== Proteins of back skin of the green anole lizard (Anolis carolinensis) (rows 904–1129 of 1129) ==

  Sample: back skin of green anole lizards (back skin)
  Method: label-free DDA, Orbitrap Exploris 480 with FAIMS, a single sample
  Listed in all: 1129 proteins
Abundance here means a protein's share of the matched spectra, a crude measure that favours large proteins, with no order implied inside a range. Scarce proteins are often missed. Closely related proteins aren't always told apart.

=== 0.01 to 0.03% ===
Id	Protein
A0A803SM77	LEM domain-containing protein
A0A803SPC8	PDZ domain-containing protein
A0A803SSN0	Aldehyde dehydrogenase
A0A803SWM4	Laminin N-terminal domain-containing protein
A0A803T2J9	Creatine kinase U-type, mitochondrial
A0A803T9X8	UPAR/Ly6 domain-containing protein
A0A803TB23	Uncharacterized protein
A0A803TC24	D-beta-hydroxybutyrate dehydrogenase, mitochondrial
A0A803TD29	NADH dehydrogenase [ubiquinone] iron-sulfur protein 2, mitochondrial
A0A803TEU1	EMI domain-containing protein
A0A803TJJ0	Emerin
A0A803TKB1	Sushi domain-containing protein
A0A803TLM2	CD44 antigen
A0A803TSF9	Actin-related protein 2/3 complex subunit 5
A0A803TZ09	V-type proton ATPase subunit a
abhd17b	Alpha/beta hydrolase domain-containing protein 17B
ACAD9	Acyl-CoA dehydrogenase family member 9
acss2	Propionate--CoA ligase
ACTR10	Actin related protein 10
ACY1	N-acyl-aliphatic-L-amino acid amidohydrolase
ADH5	S-(hydroxymethyl)glutathione dehydrogenase
ADHFE1	Hydroxyacid-oxoacid transhydrogenase, mitochondrial
AK1	Adenylate kinase isoenzyme 1
AP1B1	AP complex subunit beta
ARPC4	Actin-related protein 2/3 complex subunit 4
ASPSCR1	ASPSCR1 tether for SLC2A4, UBX domain containing
ATP2A1	Calcium-transporting ATPase
ATP2A2	Calcium-transporting ATPase
atp5f1c	ATP synthase subunit gamma
ATP8A1	Phospholipid-transporting ATPase
atpaf1	ATP synthase mitochondrial F1 complex assembly factor 1
BGN	Biglycan
BUB3	Mitotic checkpoint protein BUB3
c1qbp	Complement component 1 Q subcomponent-binding protein, mitochondrial
C8B	Complement component C8 beta chain
CALD1	Caldesmon 1
calm2	Calmodulin 2
CAPZA2	F-actin-capping protein subunit alpha
CARS1	Cysteine--tRNA ligase, cytoplasmic
CAV1	Caveolin-1
CBS	Cystathionine beta-synthase
CCDC6	Coiled-coil domain containing 6
CD9	Tetraspanin
cfi	Complement factor I
CLIC1	Chloride intracellular channel protein
cnpy2	DUF3456 domain-containing protein
CSE1L	Exportin-2
CSNK1A1	non-specific serine/threonine protein kinase
CYC1	Cytochrome c1
CYFIP1	Cytoplasmic FMR1 interacting protein 1
decr2	Peroxisomal 2,4-dienoyl-CoA reductase [(3E)-enoyl-CoA-producing]
DHX15	RNA helicase
DLAT	Acetyltransferase component of pyruvate dehydrogenase complex
DNAJA2	DnaJ heat shock protein family (Hsp40) member A2
DNM1	dynamin GTPase
DNM1L	Dynamin-1-like protein
dusp14	Uncharacterized protein
ECH1	Enoyl-CoA hydratase 1
eef1b2	Elongation factor 1-beta
efemp1	EGF containing fibulin extracellular matrix protein 1
ehd3	EH domain containing 3
EHD4	EH domain containing 4
EIF2A	Eukaryotic translation initiation factor 2A
EIF2S2	Eukaryotic translation initiation factor 2 subunit 2
EIF4H	Eukaryotic translation initiation factor 4H
eif5b	Eukaryotic translation initiation factor 5B
ESRP1	Epithelial splicing regulatory protein 1
ESRP2	Epithelial splicing regulatory protein 2
ETF1	Eukaryotic peptide chain release factor subunit 1
ETFDH	Electron transfer flavoprotein-ubiquinone oxidoreductase
FLII	FLII actin remodeling protein
FMO2	Flavin-containing monooxygenase
fnta	Protein farnesyltransferase/geranylgeranyltransferase type-1 subunit alpha
G1KE51	Mannose receptor C-type 1
G1KGB4	UDP-glucose 6-dehydrogenase
G1KH72	Utrophin
G1KIR3	Guanine nucleotide-binding protein G(i) subunit alpha-2
G1KPP3	Fibronectin type-III domain-containing protein
gdi1	Rab GDP dissociation inhibitor
glul	Glutamine synthetase
gmppa	Nucleotidyl transferase domain-containing protein
GNAS	Guanine nucleotide-binding protein G(s) subunit alpha
gsr	Glutathione reductase
gsto1	Glutathione S-transferase omega
H9G6W8	Small ribosomal subunit protein uS13
H9G6Z6	Small ribosomal subunit protein uS17
H9G7B1	Dystonin
H9G7F6	Microtubule actin crosslinking factor 1
H9GA03	Uncharacterized protein
H9GA87	Endothelin-converting enzyme 1
H9GBF1	RAB6A, member RAS oncogene family
H9GF51	PWWP domain-containing protein
H9GGN9	B box-type domain-containing protein
H9GJU5	Protein-glutamine gamma-glutamyltransferase 2
H9GQF6	Ig-like domain-containing protein
H9GRN3	EF-hand domain-containing protein
H9GRT6	A to I editase domain-containing protein
hexa	Beta-hexosaminidase
hsd11b1l	Hydroxysteroid 11-beta-dehydrogenase 1-like protein
HSD17B4	Hydroxysteroid 17-beta dehydrogenase 4
HSDL2	Hydroxysteroid dehydrogenase-like protein 2
HSPA4L	Heat shock protein family A (Hsp70) member 4 like
hspb6	SHSP domain-containing protein
HSPE1	10 kDa heat shock protein, mitochondrial
IDH3G	Isocitrate dehydrogenase
IPO7	Importin 7
irf6	IRF tryptophan pentad repeat domain-containing protein
isg15	Ubiquitin-like domain-containing protein
ISOC1	Isochorismatase domain-containing protein 1
itga5	Uncharacterized protein
KPNA3	Importin subunit alpha
LAMA2	Laminin subunit alpha 2
LMO7	LIM domain 7
LOC100551876	Cytochrome P450 family 8 subfamily B member 1
LOC100552374	Sulfotransferase
LOC100552598	Uricase
LOC100553677	Indolethylamine N-methyltransferase-like
LOC100556956	Choline/carnitine acyltransferase domain-containing protein
LOC100557286	Carboxylesterase type B domain-containing protein
LOC100558083	histidine--tRNA ligase
LOC100559751	cathepsin X
LOC100561086	C-factor
LOC100562605	IF rod domain-containing protein
LOC100564162	Histone H2A
LOC100565422	C-terminal binding protein 2
LOC100565496	EF-hand domain-containing protein
LOC100566180	Fibronectin type-II domain-containing protein
LOC100566821	Serpin domain-containing protein
LOC100566844	Parvalbumin
LOC100567051	Complement C6
LOC103281017	Cystatin domain-containing protein
LOC103282656	Methyltransferase type 11 domain-containing protein
LOC107983365	Epidermal differentiation protein
LOR2	
LVRN	Aminopeptidase
LXN	Latexin
MAPRE2	Microtubule-associated protein RP/EB family member 2
MCOLN3	Mucolipin TRP cation channel 3
mfap4	Fibrinogen C-terminal domain-containing protein
mpp1	55 kDa erythrocyte membrane protein
mpst	Sulfurtransferase
MSH2	DNA mismatch repair protein
MTDH	Metadherin
mxra7	Matrix-remodeling-associated protein 7
MYL6	Myosin light chain 6
NAA10	N-terminal amino-acid N(alpha)-acetyltransferase NatA
NAA15	N-alpha-acetyltransferase 15, NatA auxiliary subunit
NAMPT	Nicotinamide phosphoribosyltransferase
ncoa5	Nuclear receptor coactivator 5
NDUFS3	NADH dehydrogenase [ubiquinone] iron-sulfur protein 3, mitochondrial
NDUFV1	NADH dehydrogenase [ubiquinone] flavoprotein 1, mitochondrial
NFIB	Nuclear factor 1
nudc	Nuclear migration protein nudC
NUP205	Nucleoporin 205
olfml3	Olfactomedin like 3
OSBPL11	Oxysterol-binding protein
P4HA2	procollagen-proline 4-dioxygenase
PARK7	protein deglycase
pccb	Propionyl-CoA carboxylase beta chain, mitochondrial
pdap1	PDGFA associated protein 1
pdcd6	EF-hand domain-containing protein
PFN2	Profilin
PIN1	Peptidyl-prolyl cis-trans isomerase
PITRM1	Presequence protease, mitochondrial
pon2	Paraoxonase
PPAT	Amidophosphoribosyltransferase
PPM1F	Protein phosphatase, Mg2+/Mn2+ dependent 1F
PPP2R2D	Serine/threonine-protein phosphatase 2A 55 kDa regulatory subunit B
PPP2R5C	Serine/threonine protein phosphatase 2A regulatory subunit
PRDX3	Thioredoxin-dependent peroxide reductase, mitochondrial
PRKAA1	Acetyl-CoA carboxylase kinase
PRPF19	Pre-mRNA-processing factor 19
PRPSAP1	Phosphoribosyl pyrophosphate synthetase associated protein 1
PSMB1	Proteasome subunit beta
PTBP3	Polypyrimidine tract binding protein 3
PTGR3	Zinc binding alcohol dehydrogenase domain containing 2
puf60	RRM domain-containing protein
PVALB	Parvalbumin
R4GBD0	Uncharacterized protein
rab14	Ras-related protein Rab-14
rab5c	small monomeric GTPase
rbbp4	Histone-binding protein RBBP4 N-terminal domain-containing protein
RBP4	Retinol binding protein 4
rcc1	Regulator of chromosome condensation
RENBP	N-acylglucosamine 2-epimerase
RNLS	L-amino-acid oxidase
ROCK2	non-specific serine/threonine protein kinase
RPA1	Replication protein A subunit
rpl23	Large ribosomal subunit protein uL14
RPL24	Large ribosomal subunit protein eL24
rpl26l1	Large ribosomal subunit protein uL24
RPL27	60S ribosomal protein L27
rpl31	Large ribosomal subunit protein eL31
RPN2	Dolichyl-diphosphooligosaccharide--protein glycosyltransferase subunit 2
rps24	40S ribosomal protein S24
RSU1	Ras suppressor protein 1
RTCA	RNA 3'-terminal phosphate cyclase
RTRAF	RNA transcription, translation and transport factor protein
sar1a	GTP-binding protein SAR1a
SCAMP2	Secretory carrier-associated membrane protein
sccpdh	Saccharopine dehydrogenase-like oxidoreductase
SEC14L2	SEC14 like lipid binding 2
SERPINB11	Serpin family B member 11
SF3B1	Splicing factor 3b subunit 1
SLC25A3	Solute carrier family 25 member 3
SLC44A2	Choline transporter-like protein
SMU1	WD40 repeat-containing protein SMU1
SNX12	Sorting nexin 12
srm	PABS domain-containing protein
srsf2	Serine/arginine-rich splicing factor 2
SSH3	protein-serine/threonine phosphatase
SSR4	Translocon-associated protein subunit delta
STRN	Striatin
TAOK1	non-specific serine/threonine protein kinase
TAOK3	Serine/threonine-protein kinase TAO3
TECR	very-long-chain enoyl-CoA reductase
TINAGL1	Tubulointerstitial nephritis antigen like 1
TNPO2	Transportin 2
TRIOBP	TRIO and F-actin binding protein
TXNDC5	Thioredoxin domain containing 5
u2af2	Splicing factor U2AF subunit
UCHL5	Ubiquitin carboxyl-terminal hydrolase
vamp2	Vesicle-associated membrane protein 2
VAPB	VAMP associated protein B and C
VPS13C	Vacuolar protein sorting 13 homolog C
VWF	von Willebrand factor